PBDC1 (Polysaccharide biosynthesis domain containing 1) in Sus scrofa [I3LSY9]

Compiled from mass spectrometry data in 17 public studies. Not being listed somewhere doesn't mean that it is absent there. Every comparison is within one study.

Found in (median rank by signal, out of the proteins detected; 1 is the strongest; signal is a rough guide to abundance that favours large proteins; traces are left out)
• heart	#740 of 2400 (1 study)
• skeletal muscle	#1000 of 3000 (1 study)
• pancreatic ductal organoids	#1800 of 8300 (1 study)
• granulosa cells	#1300 of 3700 (2 studies, 1100 to 1600)
• endometrium	#1600 of 5100 (1 study)
• longissimus dorsi muscle	#1600 of 5100 (1 study)
• fermented sausage (Sus scrofa with Lactococcus lactis)	#1000 of 1900 (1 study)
• pancreas	#2000 of 6500 (2 studies, 1400 to 2600)
• cerebral cortex	#1800 of 4600 (1 study)
• IPEC-J2 cells	#1200 of 2000 (1 study)
• IPEC-J2 cells (Sus scrofa with Salmonella enterica)	#1200 of 2100 (1 study)
• liver	#2100 of 5600 (1 study)
• left atrium	#2200 of 5200 (1 study)
• left ventricle	#2100 of 5000 (1 study)
• peripheral blood mononuclear cells	#1600 of 2800 (1 study)
• right ventricle	#2300 of 5000 (1 study)
• anterior pituitary cells	#2600 of 6400 (1 study)
• right atrium	#2600 of 5200 (1 study)
• caudate nucleus	#2900 of 5100 (1 study)
• lung	#3900 of 6100 (1 study)

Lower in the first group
• skeletal muscle (tibialis cranialis) of 3.5-month-old pigs | Duchenne muscular dystrophy model (DMD exon 52 deletion) vs wild type | 1.7× (n=3)